Title: ABLIM2 – Actin-binding LIM protein 2 in Homo sapiens

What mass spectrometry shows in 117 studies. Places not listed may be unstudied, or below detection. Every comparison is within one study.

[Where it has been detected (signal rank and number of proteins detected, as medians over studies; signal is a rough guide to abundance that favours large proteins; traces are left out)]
- motor cortex — rank 610 of 3000 (1 study)
- soleus muscle — rank 710 of 3600 (1 study)
- dorsolateral prefrontal cortex — rank 700 of 2800 (1 study)
- premotor cortex — rank 850 of 3700 (1 study)
- prefrontal cortex — rank 1100 of 5000 (2 studies, 930 to 1200)
- hippocampus — rank 980 of 4100 (3 studies, 940 to 1100)
- temporal cortex — rank 1100 of 4800 (2 studies, 970 to 1200)
- white matter — rank 1200 of 5200 (2 studies, 850 to 1600)
- frontal cortex — rank 1100 of 3900 (4 studies, 540 to 2000)
- parietal cortex — rank 1100 of 3700 (1 study)
- cerebral cortex — rank 1400 of 5500 (5 studies, 840 to 2400)
- skeletal muscle — rank 930 of 2200 (15 studies, middle half 800 to 1100)
- skeletal muscle fibers — rank 970 of 2200 (5 studies, 820 to 1100)
- glomeruli — rank 910 of 1900 (3 studies, 490 to 1300)
- occipital cortex — rank 1300 of 3800 (1 study)
- sensorimotor cortex — rank 1200 of 3200 (1 study)
- middle temporal gyrus — rank 1300 of 3200 (1 study)
- glomerulus — rank 980 of 1900 (3 studies, 550 to 1000)
- type 2 skeletal muscle fibers — rank 1000 of 1900 (1 study)
- spleen — rank 1400 of 3200 (1 study)
- muscle-tendon tissue — rank 1400 of 3000 (1 study)
- type 1 skeletal muscle fibers — rank 1100 of 1900 (1 study)
- hippocampal graft (Homo sapiens with Mus musculus) — rank 2300 of 7600 (1 study)
- brain — rank 1700 of 4300 (4 studies, 590 to 2000)
- olfactory bulb — rank 1400 of 2700 (1 study)
- amygdala — rank 1100 of 1700 (1 study)
- temporal lobe — rank 1700 of 3800 (1 study)
- cerebellum — rank 1800 of 3700 (5 studies, 970 to 2100)
- iPSC-derived cortical neurons — rank 2000 of 4600 (1 study)
- dentate gyrus — rank 2200 of 4900 (1 study)
- interventricular septum — rank 2500 of 5400 (1 study)
- heart left ventricle — rank 2900 of 6800 (2 studies, 2800 to 3100)
- medulla oblongata — rank 1900 of 2900 (1 study)
- blastocyst — rank 2800 of 5800 (1 study)
- glioblastoma tumor — rank 2100 of 3100 (1 study)
- brainstem — rank 2400 of 4000 (1 study)
- iPSC-derived neurons — rank 3300 of 7500 (4 studies, 2200 to 3700)
- head and neck squamous cell carcinoma tumor — rank 3700 of 9200 (1 study)
- left ventricle — rank 3200 of 6700 (2 studies, 2900 to 3400)
- myocardium — rank 3100 of 6000 (1 study)
- substantia nigra — rank 2800 of 5000 (2 studies, 2800 to 2900)
- heart — rank 2600 of 4300 (2 studies, 2600 to 2700)
- cortical organoids — rank 3200 of 6100 (1 study)
- entorhinal cortex — rank 3000 of 4800 (1 study)
- LS180 cells — rank 4800 of 11000 (1 study)
- pancreatic islets — rank 3900 of 6900 (1 study)
- thoracic aorta — rank 4000 of 6800 (1 study)
- midbrain organoids — rank 3900 of 6300 (1 study)
- SUM159PT cells — rank 4400 of 7200 (1 study)
- 2-cell embryo — rank 4100 of 6100 (1 study)
- iPSC-derived dopaminergic neurons — rank 5000 of 8800 (1 study)
- Merkel cell carcinoma xenograft tumor (Homo sapiens with Mus musculus) — rank 5700 of 11000 (1 study)
- NCI-H660 cells — rank 5300 of 9500 (1 study)
- A549-hACE2 cells (Homo sapiens with Severe acute respiratory syndrome coronavirus 2) — rank 4500 of 6700 (1 study)
- A549-hACE2 cells — rank 4600 of 6700 (1 study)
- kidney tubulointerstitium — rank 4800 of 6800 (1 study)
- TT cells — rank 5400 of 8100 (1 study)
- lymphoma cell lines — rank 5900 of 9100 (1 study)
- colorectal tumor — rank 6900 of 10000 (1 study)
- Huh7 cells — rank 7200 of 11000 (1 study)
- MDA-MB-468 cells — rank 7300 of 11000 (1 study)

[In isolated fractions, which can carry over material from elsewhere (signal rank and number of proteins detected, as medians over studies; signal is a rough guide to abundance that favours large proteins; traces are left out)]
- angular gyrus, sarkosyl-insoluble fraction — rank 260 of 7500 (1 study)
- cerebral cortex, synaptoneurosomes — rank 580 of 5400 (1 study)
- angular gyrus, Sarkosyl-soluble fraction — rank 700 of 4000 (1 study)

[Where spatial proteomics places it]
- nucleus (UniProt gives cytoplasm) — NCI-H1568 cells, NCI-H1975 cells
- cytosol — SGBS adipocytes, SGBS preadipocytes
- plasma membrane (UniProt gives cytoplasm) — iNeurons

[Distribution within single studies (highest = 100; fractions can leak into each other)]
- large intestine cancer cell lines 100, liver cancer cell lines 90, biliary tract cancer cell lines 79, kidney cancer cell lines 55, down to thyroid cancer cells 10
- HCC70 cells 100, HCC1187 cells 100, MCF7 cells 95, LCC2 cells 64, down to SK-BR-3 cells 40
- MCF7 cells 100, HCC1143 cells 93, SUM149PT cells 48, CAL-51 cells 30, down to T47D cells 20
- MDA-MB-468 cells 100, HCC1599 cells 95, HCC1937 cells 51, SUM185PE cells 50, down to BT-549 cells 24
- TANOUE cells 100, KARPAS-45 cells 72, CCRF-HSB-2 cells 48, MN-60 cells 38, down to BE-13 cells 13

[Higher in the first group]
- human A431 epidermoid carcinoma cells; gefitinib (48 h) vs untreated, both with control siRNA: 1.5x (n=3)
- human A431 epidermoid carcinoma cells; gefitinib (48 h) vs untreated, both with BCL6 siRNA: 1.5x (n=3)
- 10-week cortical organoids differentiated from human induced pluripotent stem cells vs human induced pluripotent stem cells (UCLiOO017-A-1 line); cortical organoids (IDMA medium) vs undifferentiated iPSCs: quantified only in IDMA organoid (n=3)
- 10-week cortical organoids differentiated from human induced pluripotent stem cells vs human induced pluripotent stem cells (UCLiOO017-A-1 line); cortical organoids (BrainPhys medium) vs undifferentiated iPSCs: quantified only in BrainPhys organoid (n=3)
- cultured human cells (FamC set); Torin vs DMSO: 1.4x (n=4)
- human HCC827 lung adenocarcinoma cells; gefitinib-resistant HCC827/GR vs parental HCC827: quantified only in GR resistant (n=3)
- human HT29 colorectal cancer cells; PHD2 and GSTP1 double knockout vs control: quantified only in Double KO (n=3)
- human iPSC-derived NGN2-induced glial-free excitatory neurons (igNeurons) differentiated from iPSCs; 9 days of differentiation vs undifferentiated iPSCs: quantified only in Day 9 (n=3)
- human iPSC-derived NGN2-induced glial-free excitatory neurons (igNeurons) differentiated from iPSCs; day 15 vs day 9 of differentiation: 2.7x (n=3)
- human iPSC-derived NGN2-induced glial-free excitatory neurons (igNeurons) differentiated from iPSCs; day 40 neurons vs undifferentiated iPSCs: quantified only in Day 40 (n=3)
- human iPSC-derived cells carrying doxycycline-inducible NGN2, cultured feeder-free; day 7 of neuronal induction vs undifferentiated iPSCs: quantified only in Day 7 neurons (n=3)
- human iPSC-derived cells carrying doxycycline-inducible NGN2, cultured feeder-free; day 14 of neuronal induction vs undifferentiated iPSCs: quantified only in Day 14 neurons (n=3)
- immortalized human KM155C25 skeletal muscle satellite cells; differentiation day 1 (24 h) vs proliferating myoblasts (day -1): 1.5x (n=3)
- immortalized human KM155C25 skeletal muscle satellite cells; differentiation day 2 (48 h) vs proliferating myoblasts (day -1): 1.5x (n=3)
- immortalized human KM155C25 skeletal muscle satellite cells; differentiation day 3 (72 h) vs proliferating myoblasts (day -1): 1.7x (n=3)
- immortalized human KM155C25 skeletal muscle satellite cells; differentiation day 4 (96 h) vs proliferating myoblasts (day -1): 2.1x (n=3)
- human NCI-H1944 lung adenocarcinoma cells; IFN-γ (48 h) vs no IFN-γ, both with PTP4A1 siRNA: 1.3x (n=3)
- human OCI-Ly8 diffuse large B cell lymphoma cells; DOT1L inhibitor vs DMSO: 1.8x (n=4)
- human induced pluripotent stem cell-derived retinal pigment epithelium monolayers; 48 h after enzymatic dissociation vs undissociated monolayer: 1.8x (n=3)

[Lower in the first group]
- brain tissue from human donors; c9+FTLD-TDP vs healthy control: 1.7x (n=10)
- surgically resected breast tissue from patients with triple-negative breast cancer; triple-negative breast tumor vs matched adjacent non-tumor tissue: 2.7x (n=9)
- frontal cortex tissue homogenates from human donors; cerebral amyloid angiopathy vs non-demented controls (Braak 0-3): 1.6x (n=5)
- human Hep3B hepatoma cells with endogenous PNPLA3 (HiBiT-tagged); PNPLA3-I148M vs wild-type PNPLA3: 1.3x (n=8)
- human induced pluripotent stem cell-derived retinal pigment epithelium monolayers; 12 h after enzymatic dissociation vs undissociated monolayer: 1.4x (n=3)
- in vitro differentiated human SGBS adipocytes; rosiglitazone vs DMSO (8 days): 1.6x (n=3)
- in vitro differentiated human SGBS adipocytes; 10 µM TBBPA vs DMSO (8 days): 3.1x (n=4)
- in vitro differentiated human SGBS adipocytes; 10 µM TBBPS vs DMSO (8 days): 1.6x (n=4)
- in vitro differentiated human SGBS adipocytes; 10 µM TCBPA vs DMSO (8 days): 2.4x (n=4)
- human SW620 colorectal adenocarcinoma cells vs human SW480 colorectal adenocarcinoma cells; SW620 vs SW480 cells: 2x (n=3)
- human UM-Chor1 chordoma cells expressing Cas9; TBXT-inhibiting DARPin D4 vs control DARPin E3_5, both with non-targeting sgRNA: 3.8x (n=3)
- human UM-Chor1 chordoma cells expressing Cas9; TBXT-inhibiting DARPin D4 vs control DARPin E3_5, both with IGFBP3 knockout: 3.5x (n=3)

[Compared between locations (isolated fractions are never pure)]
- extracellular vesicles isolated by density gradient from postmortem brain tissue of individuals with Alzheimer's disease; density fraction 4 (endo-lysosomal-enriched EVs) vs fraction 1 (plasma membrane-enriched EVs): 2.9x higher (n=8)
- cortical brain tissue of healthy adult humans; isolated cerebral vessels vs bulk cortical tissue: 4.3x lower (n=4)
- laser-microdissected formalin-fixed post-mortem human brain tissue; white matter vs cortex in control brain: 4.8x lower (n=3)

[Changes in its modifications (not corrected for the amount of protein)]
- S364 phosphorylation (Q6H8Q1): human NCI-H358 lung cancer cells; MRTX1257 (24 h) vs DMSO: 1.8x higher (n=4)
- S364 phosphorylation (Q6H8Q1): human NCI-H358 lung cancer cells; MRTX1257 (72 h) vs DMSO: 3.1x higher (n=4)
- S364 phosphorylation (Q6H8Q1): left ventricle myocardium of adult humans; advanced heart failure vs non-failing control: 1.5x higher (n=8)
- S364 phosphorylation (Q6H8Q1): human SW837 colorectal cancer cells; MRTX1257 (72 h) vs DMSO: 1.6x higher (n=4)
- S476 phosphorylation (Q6H8Q1): human HaCaT cells; 10% serum (10 min) vs untreated: 6.4x lower (n=4)